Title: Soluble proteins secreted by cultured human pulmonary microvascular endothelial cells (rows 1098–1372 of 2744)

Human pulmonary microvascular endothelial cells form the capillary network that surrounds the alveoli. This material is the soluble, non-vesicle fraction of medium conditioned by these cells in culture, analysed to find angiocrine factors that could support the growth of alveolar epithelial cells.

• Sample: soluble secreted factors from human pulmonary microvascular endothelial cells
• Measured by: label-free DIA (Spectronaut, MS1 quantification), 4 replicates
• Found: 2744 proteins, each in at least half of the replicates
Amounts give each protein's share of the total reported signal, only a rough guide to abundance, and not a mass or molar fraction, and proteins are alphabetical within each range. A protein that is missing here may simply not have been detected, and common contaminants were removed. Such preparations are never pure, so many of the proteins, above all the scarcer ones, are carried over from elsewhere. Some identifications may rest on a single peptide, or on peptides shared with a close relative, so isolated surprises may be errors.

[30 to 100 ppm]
{"gene": "ABCF1", "protein": "ATP-binding cassette sub-family F member 1"}
{"gene": "ADAM10", "protein": "Disintegrin and metalloproteinase domain-containing protein 10"}
{"gene": "ADD1", "protein": "Alpha-adducin"}
{"gene": "ADD3", "protein": "Gamma-adducin"}
{"gene": "ADPRS", "protein": "ADP-ribosylhydrolase ARH3"}
{"gene": "AK1", "protein": "Adenylate kinase isoenzyme 1"}
{"gene": "ALDH1A1", "protein": "Aldehyde dehydrogenase 1A1"}
{"gene": "AMDHD2", "protein": "N-acetylglucosamine-6-phosphate deacetylase"}
{"gene": "ANKFY1", "protein": "Rabankyrin-5"}
{"gene": "ANPEP", "protein": "Aminopeptidase N"}
{"gene": "AP1S1", "protein": "AP-1 complex subunit sigma-1A"}
{"gene": "AP3B1", "protein": "AP-3 complex subunit beta-1"}
{"gene": "APPL1", "protein": "DCC-interacting protein 13-alpha"}
{"gene": "ARCN1", "protein": "Coatomer subunit delta"}
{"gene": "ARRB1", "protein": "Beta-arrestin-1"}
{"gene": "ARRDC1", "protein": "Arrestin domain-containing protein 1"}
{"gene": "ARSJ", "protein": "Arylsulfatase J"}
{"gene": "ATP1B3", "protein": "Sodium/potassium-transporting ATPase subunit beta-3"}
{"gene": "ATP6V1D", "protein": "V-type proton ATPase subunit D"}
{"gene": "B3GAT3", "protein": "Galactosylgalactosylxylosylprotein 3-beta-glucuronosyltransferase 3"}
{"gene": "B4GALT5", "protein": "Beta-1,4-galactosyltransferase 5"}
{"gene": "B4GALT7", "protein": "Beta-1,4-galactosyltransferase 7"}
{"gene": "BAIAP2", "protein": "BAR/IMD domain-containing adapter protein 2"}
{"gene": "BPNT2", "protein": "Golgi-resident adenosine 3',5'-bisphosphate 3'-phosphatase"}
{"gene": "BST1", "protein": "ADP-ribosyl cyclase/cyclic ADP-ribose hydrolase 2"}
{"gene": "BZW1", "protein": "eIF5-mimic protein 2"}
{"gene": "C11orf68", "protein": "UPF0696 protein C11orf68"}
{"gene": "CA9", "protein": "Carbonic anhydrase 9"}
{"gene": "CAT", "protein": "Catalase"}
{"gene": "CBX1", "protein": "Chromobox protein homolog 1"}
{"gene": "CBX3", "protein": "Chromobox protein homolog 3"}
{"gene": "CCAR2", "protein": "Cell cycle and apoptosis regulator protein 2"}
{"gene": "CD151", "protein": "CD151 antigen"}
{"gene": "CHD4", "protein": "Chromodomain-helicase-DNA-binding protein 4"}
{"gene": "CHIA", "protein": "Acidic mammalian chitinase"}
{"gene": "CHID1", "protein": "Chitinase domain-containing protein 1"}
{"gene": "CHLSN", "protein": "Protein cholesin"}
{"gene": "CHMP3", "protein": "Charged multivesicular body protein 3"}
{"gene": "CHST10", "protein": "Carbohydrate sulfotransferase 10"}
{"gene": "CKAP5", "protein": "Cytoskeleton-associated protein 5"}
{"gene": "CLTB", "protein": "Clathrin light chain B"}
{"gene": "COPZ1", "protein": "Coatomer subunit zeta-1"}
{"gene": "CPNE1", "protein": "Copine-1"}
{"gene": "CPNE3", "protein": "Copine-3"}
{"gene": "CPSF7", "protein": "Cleavage and polyadenylation specificity factor subunit 7"}
{"gene": "CRIP2", "protein": "Cysteine-rich protein 2"}
{"gene": "CSNK2A2", "protein": "Casein kinase II subunit alpha'"}
{"gene": "CSPG4", "protein": "Chondroitin sulfate proteoglycan 4"}
{"gene": "CTNNBL1", "protein": "Beta-catenin-like protein 1"}
{"gene": "CUL3", "protein": "Cullin-3"}
{"gene": "CUL5", "protein": "Cullin-5"}
{"gene": "CYFIP1", "protein": "Cytoplasmic FMR1-interacting protein 1"}
{"gene": "DCTN3", "protein": "Dynactin subunit 3"}
{"gene": "DCTPP1", "protein": "dCTP pyrophosphatase 1"}
{"gene": "DCUN1D1", "protein": "DCN1-like protein 1"}
{"gene": "DDX1", "protein": "ATP-dependent RNA helicase DDX1"}
{"gene": "DDX23", "protein": "Probable ATP-dependent RNA helicase DDX23"}
{"gene": "DENR", "protein": "Density-regulated protein"}
{"gene": "DKC1", "protein": "H/ACA ribonucleoprotein complex subunit DKC1"}
{"gene": "DLG1", "protein": "Disks large homolog 1"}
{"gene": "DMBT1", "protein": "Scavenger receptor cysteine-rich domain-containing protein DMBT1"}
{"gene": "DSP", "protein": "Desmoplakin"}
{"gene": "DST", "protein": "Dystonin"}
{"gene": "DSTN", "protein": "Destrin"}
{"gene": "EFNB1", "protein": "Ephrin-B1"}
{"gene": "EHD3", "protein": "EH domain-containing protein 3"}
{"gene": "EIF3I", "protein": "Eukaryotic translation initiation factor 3 subunit I"}
{"gene": "EIF3J", "protein": "Eukaryotic translation initiation factor 3 subunit J"}
{"gene": "EIF4G1", "protein": "Eukaryotic translation initiation factor 4 gamma 1"}
{"gene": "EML4", "protein": "Echinoderm microtubule-associated protein-like 4"}
{"gene": "EPHA6", "protein": "Ephrin type-A receptor 6"}
{"gene": "EXOSC2", "protein": "Exosome complex component RRP4"}
{"gene": "EXOSC7", "protein": "Exosome complex component RRP42"}
{"gene": "FAM20B", "protein": "Glycosaminoglycan xylosylkinase"}
{"gene": "FAM50A", "protein": "Protein FAM50A"}
{"gene": "FAS", "protein": "Tumor necrosis factor receptor superfamily member 6"}
{"gene": "FGFRL1", "protein": "Fibroblast growth factor receptor-like 1"}
{"gene": "FNTB", "protein": "Protein farnesyltransferase subunit beta"}
{"gene": "FST", "protein": "Follistatin"}
{"gene": "FXR2", "protein": "RNA-binding protein FXR2"}
{"gene": "G3BP1", "protein": "Ras GTPase-activating protein-binding protein 1"}
{"gene": "GAP43", "protein": "Neuromodulin"}
{"gene": "GAS6", "protein": "Growth arrest-specific protein 6"}
{"gene": "GLRX3", "protein": "Glutaredoxin-3"}
{"gene": "GMDS", "protein": "GDP-mannose 4,6 dehydratase"}
{"gene": "GMPPA", "protein": "Mannose-1-phosphate guanylyltransferase regulatory subunit alpha"}
{"gene": "GMPR2", "protein": "GMP reductase 2"}
{"gene": "GNS", "protein": "N-acetylglucosamine-6-sulfatase"}
{"gene": "GUSB", "protein": "Beta-glucuronidase"}
{"gene": "H1-0", "protein": "Histone H1.0"}
{"gene": "HAGH", "protein": "Hydroxyacylglutathione hydrolase, mitochondrial"}
{"gene": "HAPLN1", "protein": "Hyaluronan and proteoglycan link protein 1"}
{"gene": "HCFC1", "protein": "Host cell factor 1"}
{"gene": "HDGF", "protein": "Hepatoma-derived growth factor"}
{"gene": "HDHD2", "protein": "Haloacid dehalogenase-like hydrolase domain-containing protein 2"}
{"gene": "HEBP2", "protein": "Heme-binding protein 2"}
{"gene": "HK1", "protein": "Hexokinase-1"}
{"gene": "HNRNPAB", "protein": "Heterogeneous nuclear ribonucleoprotein A/B"}
{"gene": "HNRNPL", "protein": "Heterogeneous nuclear ribonucleoprotein L"}
{"gene": "HNRNPR", "protein": "Heterogeneous nuclear ribonucleoprotein R"}
{"gene": "HNRNPU", "protein": "Heterogeneous nuclear ribonucleoprotein U"}
{"gene": "HPCAL1", "protein": "Hippocalcin-like protein 1"}
{"gene": "HSP90AB4P", "protein": "Putative heat shock protein HSP 90-beta 4"}
{"gene": "HSPA4L", "protein": "Heat shock 70 kDa protein 4L"}
{"gene": "HTATSF1", "protein": "17S U2 SnRNP complex component HTATSF1"}
{"gene": "IARS1", "protein": "Isoleucine--tRNA ligase, cytoplasmic"}
{"gene": "IDH2", "protein": "Isocitrate dehydrogenase [NADP], mitochondrial"}
{"gene": "IDS", "protein": "Iduronate 2-sulfatase"}
{"gene": "IFI30", "protein": "Gamma-interferon-inducible lysosomal thiol reductase"}
{"gene": "IFNAR2", "protein": "Interferon alpha/beta receptor 2"}
{"gene": "IL6ST", "protein": "Interleukin-6 receptor subunit beta"}
{"gene": "IRGQ", "protein": "Immunity-related GTPase family Q protein"}
{"gene": "ISG15", "protein": "Ubiquitin-like protein ISG15"}
{"gene": "IST1", "protein": "IST1 homolog"}
{"gene": "ITGA3", "protein": "Integrin alpha-3"}
{"gene": "JMJD8", "protein": "JmjC domain-containing protein 8"}
{"gene": "KIF5B", "protein": "Kinesin-1 heavy chain"}
{"gene": "KRT19", "protein": "Keratin, type I cytoskeletal 19"}
{"gene": "KYAT3", "protein": "Kynurenine--oxoglutarate transaminase 3"}
{"gene": "LAMP1", "protein": "Lysosome-associated membrane glycoprotein 1"}
{"gene": "LARS1", "protein": "Leucine--tRNA ligase, cytoplasmic"}
{"gene": "LGMN", "protein": "Legumain"}
{"gene": "LSM4", "protein": "U6 snRNA-associated Sm-like protein LSm4"}
{"gene": "LSM8", "protein": "U6 snRNA-associated Sm-like protein LSm8"}
{"gene": "LY96", "protein": "Lymphocyte antigen 96"}
{"gene": "LYPLA1", "protein": "Acyl-protein thioesterase 1"}
{"gene": "MAN2B2", "protein": "Epididymis-specific alpha-mannosidase"}
{"gene": "MAP1A", "protein": "Microtubule-associated protein 1A"}
{"gene": "MAPK3", "protein": "Mitogen-activated protein kinase 3"}
{"gene": "MCM2", "protein": "DNA replication licensing factor MCM2"}
{"gene": "METRNL", "protein": "Meteorin-like protein"}
{"gene": "METTL13", "protein": "eEF1A lysine and N-terminal methyltransferase"}
{"gene": "MFGE8", "protein": "Lactadherin"}
{"gene": "MGAT4B", "protein": "Alpha-1,3-mannosyl-glycoprotein 4-beta-N-acetylglucosaminyltransferase B"}
{"gene": "MOB1A", "protein": "MOB kinase activator 1A"}
{"gene": "MOB4", "protein": "MOB-like protein phocein"}
{"gene": "MRC2", "protein": "C-type mannose receptor 2"}
{"gene": "MVP", "protein": "Major vault protein"}
{"gene": "MYG1", "protein": "MYG1 exonuclease"}
{"gene": "NAA25", "protein": "N-alpha-acetyltransferase 25, NatB auxiliary subunit"}
{"gene": "NAXE", "protein": "NAD(P)H-hydrate epimerase"}
{"gene": "NCBP1", "protein": "Nuclear cap-binding protein subunit 1"}
{"gene": "NEO1", "protein": "Neogenin"}
{"gene": "NFIB/NFIC/NFIA/…", "protein": "Nuclear factor 1 B-type"}
{"gene": "NME3", "protein": "Nucleoside diphosphate kinase 3"}
{"gene": "NMT1", "protein": "Glycylpeptide N-tetradecanoyltransferase 1"}
{"gene": "NNMT", "protein": "Nicotinamide N-methyltransferase"}
{"gene": "NOMO1", "protein": "BOS complex subunit NOMO1"}
{"gene": "NONO", "protein": "Non-POU domain-containing octamer-binding protein"}
{"gene": "NOP58", "protein": "Nucleolar protein 58"}
{"gene": "NRAS", "protein": "GTPase NRas"}
{"gene": "NRDC", "protein": "Nardilysin"}
{"gene": "NSRP1", "protein": "Nuclear speckle splicing regulatory protein 1"}
{"gene": "NUCB2", "protein": "Nucleobindin-2"}
{"gene": "NUCKS1", "protein": "Nuclear ubiquitous casein and cyclin-dependent kinase substrate 1"}
{"gene": "NUDCD1", "protein": "NudC domain-containing protein 1"}
{"gene": "NUDT14", "protein": "Uridine diphosphate glucose pyrophosphatase NUDT14"}
{"gene": "NUP107", "protein": "Nuclear pore complex protein Nup107"}
{"gene": "OGDH", "protein": "2-oxoglutarate dehydrogenase complex component E1"}
{"gene": "OGN", "protein": "Mimecan"}
{"gene": "OS9", "protein": "Protein OS-9"}
{"gene": "OSGEP", "protein": "tRNA N6-adenosine threonylcarbamoyltransferase"}
{"gene": "OXCT1", "protein": "Succinyl-CoA:3-ketoacid coenzyme A transferase 1, mitochondrial"}
{"gene": "PADI2", "protein": "Protein-arginine deiminase type-2"}
{"gene": "PAIP1", "protein": "Polyadenylate-binding protein-interacting protein 1"}
{"gene": "PCBP2", "protein": "Poly(rC)-binding protein 2"}
{"gene": "PCCA", "protein": "Propionyl-CoA carboxylase alpha chain, mitochondrial"}
{"gene": "PCCB", "protein": "Propionyl-CoA carboxylase beta chain, mitochondrial"}
{"gene": "PDCD1LG2", "protein": "Programmed cell death 1 ligand 2"}
{"gene": "PDHA1", "protein": "Pyruvate dehydrogenase E1 component subunit alpha, somatic form, mitochondrial"}
{"gene": "PDIA5", "protein": "Protein disulfide-isomerase A5"}
{"gene": "PHYHIP", "protein": "Phytanoyl-CoA hydroxylase-interacting protein"}
{"gene": "PICALM", "protein": "Phosphatidylinositol-binding clathrin assembly protein"}
{"gene": "PLBD2", "protein": "Putative phospholipase B-like 2"}
{"gene": "PLCB3", "protein": "1-phosphatidylinositol 4,5-bisphosphate phosphodiesterase beta-3"}
{"gene": "PLS1", "protein": "Plastin-1"}
{"gene": "PML", "protein": "Protein PML"}
{"gene": "PNPO", "protein": "Pyridoxine-5'-phosphate oxidase"}
{"gene": "POP1", "protein": "Ribonucleases P/MRP protein subunit POP1"}
{"gene": "PPAT", "protein": "Amidophosphoribosyltransferase"}
{"gene": "PPIC", "protein": "Peptidyl-prolyl cis-trans isomerase C"}
{"gene": "PPID", "protein": "Peptidyl-prolyl cis-trans isomerase D"}
{"gene": "PPP1R10", "protein": "Serine/threonine-protein phosphatase 1 regulatory subunit 10"}
{"gene": "PPP4C", "protein": "Serine/threonine-protein phosphatase 4 catalytic subunit"}
{"gene": "PPWD1", "protein": "Peptidylprolyl isomerase domain and WD repeat-containing protein 1"}
{"gene": "PRPSAP1", "protein": "Phosphoribosyl pyrophosphate synthase-associated protein 1"}
{"gene": "PRSS12", "protein": "Neurotrypsin"}
{"gene": "PSMC4", "protein": "26S proteasome regulatory subunit 6B"}
{"gene": "PSMD1", "protein": "26S proteasome non-ATPase regulatory subunit 1"}
{"gene": "PSMD12", "protein": "26S proteasome non-ATPase regulatory subunit 12"}
{"gene": "PSMD3", "protein": "26S proteasome non-ATPase regulatory subunit 3"}
{"gene": "PSMD4", "protein": "26S proteasome non-ATPase regulatory subunit 4"}
{"gene": "PSMD8", "protein": "26S proteasome non-ATPase regulatory subunit 8"}
{"gene": "PTGR1", "protein": "Prostaglandin reductase 1"}
{"gene": "PTGR2", "protein": "Prostaglandin reductase 2"}
{"gene": "PTPRD", "protein": "Receptor-type tyrosine-protein phosphatase delta"}
{"gene": "PUF60", "protein": "Poly(U)-binding-splicing factor PUF60"}
{"gene": "RAB10", "protein": "Ras-related protein Rab-10"}
{"gene": "RAB8B", "protein": "Ras-related protein Rab-8B"}
{"gene": "RAP1B", "protein": "Ras-related protein Rap-1b"}
{"gene": "RCC1", "protein": "Regulator of chromosome condensation"}
{"gene": "RCN1", "protein": "Reticulocalbin-1"}
{"gene": "RGMB", "protein": "Repulsive guidance molecule B"}
{"gene": "RNMT", "protein": "mRNA cap guanine-N(7) methyltransferase"}
{"gene": "ROCK2", "protein": "Rho-associated protein kinase 2"}
{"gene": "RPA2", "protein": "Replication protein A 32 kDa subunit"}
{"gene": "RPL14", "protein": "Large ribosomal subunit protein eL14"}
{"gene": "RPL27A", "protein": "Large ribosomal subunit protein uL15"}
{"gene": "RPL3", "protein": "Large ribosomal subunit protein uL3"}
{"gene": "RPL35A", "protein": "Large ribosomal subunit protein eL33"}
{"gene": "RPL7", "protein": "Large ribosomal subunit protein uL30"}
{"gene": "RPS11", "protein": "Small ribosomal subunit protein uS17"}
{"gene": "RPS12", "protein": "Small ribosomal subunit protein eS12"}
{"gene": "RPS18", "protein": "Small ribosomal subunit protein uS13"}
{"gene": "RPS19", "protein": "Small ribosomal subunit protein eS19"}
{"gene": "RPS24", "protein": "Small ribosomal subunit protein eS24"}
{"gene": "RPS7", "protein": "Small ribosomal subunit protein eS7"}
{"gene": "RRBP1", "protein": "Ribosome-binding protein 1"}
{"gene": "RRM2", "protein": "Ribonucleoside-diphosphate reductase subunit M2"}
{"gene": "RTCB", "protein": "RNA-splicing ligase RtcB homolog"}
{"gene": "S100A13", "protein": "Protein S100-A13"}
{"gene": "S100A9", "protein": "Protein S100-A9"}
{"gene": "SAE1", "protein": "SUMO-activating enzyme subunit 1"}
{"gene": "SBDS", "protein": "Ribosome maturation protein SBDS"}
{"gene": "SEC13", "protein": "Protein SEC13 homolog"}
{"gene": "SEC31A", "protein": "Protein transport protein Sec31A"}
{"gene": "SEMA6B", "protein": "Semaphorin-6B"}
{"gene": "SERPINB1", "protein": "Leukocyte elastase inhibitor"}
{"gene": "SF3A3", "protein": "Splicing factor 3A subunit 3"}
{"gene": "SF3B1", "protein": "Splicing factor 3B subunit 1"}
{"gene": "SH3GL1", "protein": "Endophilin-A2"}
{"gene": "SHMT1", "protein": "Serine hydroxymethyltransferase, cytosolic"}
{"gene": "SLC39A3", "protein": "Zinc transporter ZIP3"}
{"gene": "SND1", "protein": "Staphylococcal nuclease domain-containing protein 1"}
{"gene": "SNRPA1", "protein": "U2 small nuclear ribonucleoprotein A'"}
{"gene": "SNRPB2", "protein": "U2 small nuclear ribonucleoprotein B''"}
{"gene": "SNRPE", "protein": "Small nuclear ribonucleoprotein E"}
{"gene": "SNX6", "protein": "Sorting nexin-6"}
{"gene": "SNX9", "protein": "Sorting nexin-9"}
{"gene": "SORT1", "protein": "Sortilin"}
{"gene": "SPARCL1", "protein": "SPARC-like protein 1"}
{"gene": "SRI", "protein": "Sorcin"}
{"gene": "SRM", "protein": "Spermidine synthase"}
{"gene": "ST3GAL6", "protein": "Type 2 lactosamine alpha-2,3-sialyltransferase"}
{"gene": "STX1B", "protein": "Syntaxin-1B"}
{"gene": "SUCLA2", "protein": "Succinate--CoA ligase [ADP-forming] subunit beta, mitochondrial"}
{"gene": "SUMO1", "protein": "Small ubiquitin-related modifier 1"}
{"gene": "SUSD5", "protein": "Sushi domain-containing protein 5"}
{"gene": "TCN2", "protein": "Transcobalamin-2"}
{"gene": "TMX1", "protein": "Thioredoxin-related transmembrane protein 1"}
{"gene": "TOP2B", "protein": "DNA topoisomerase 2-beta"}
{"gene": "TP53", "protein": "Cellular tumor antigen p53"}
{"gene": "TPM1", "protein": "Tropomyosin alpha-1 chain"}
{"gene": "TRAPPC3", "protein": "Trafficking protein particle complex subunit 3"}
{"gene": "TRMT1", "protein": "tRNA (guanine(26)-N(2))-dimethyltransferase"}
{"gene": "TTC27", "protein": "Tetratricopeptide repeat protein 27"}
{"gene": "TUBA4A", "protein": "Tubulin alpha-4A chain"}
{"gene": "UBE2D3/UBE2D2", "protein": "Ubiquitin-conjugating enzyme E2 D3"}
{"gene": "UBE2E1/UBE2E3/UBE2E2", "protein": "Ubiquitin-conjugating enzyme E2 E1"}
{"gene": "UBE2L3", "protein": "Ubiquitin-conjugating enzyme E2 L3"}
{"gene": "UBE2O", "protein": "(E3-independent) E2 ubiquitin-conjugating enzyme"}
{"gene": "UGGT1", "protein": "UDP-glucose:glycoprotein glucosyltransferase 1"}
{"gene": "UROD", "protein": "Uroporphyrinogen decarboxylase"}
{"gene": "USP39", "protein": "Ubiquitin carboxyl-terminal hydrolase 39"}
{"gene": "USP5", "protein": "Ubiquitin carboxyl-terminal hydrolase 5"}
{"gene": "USP9X", "protein": "Ubiquitin carboxyl-terminal hydrolase 9X"}
{"gene": "UXS1", "protein": "UDP-glucuronic acid decarboxylase 1"}
{"gene": "VARS1", "protein": "Valine--tRNA ligase"}
{"gene": "VCAN", "protein": "Versican core protein"}
{"gene": "VTA1", "protein": "Vacuolar protein sorting-associated protein VTA1 homolog"}
{"gene": "WDHD1", "protein": "WD repeat and HMG-box DNA-binding protein 1"}
{"gene": "WDR77", "protein": "Methylosome protein WDR77"}
{"gene": "XPOT", "protein": "Exportin-T"}
{"gene": "XRN2", "protein": "5'-3' exoribonuclease 2"}
{"gene": "YKT6", "protein": "Synaptobrevin homolog YKT6"}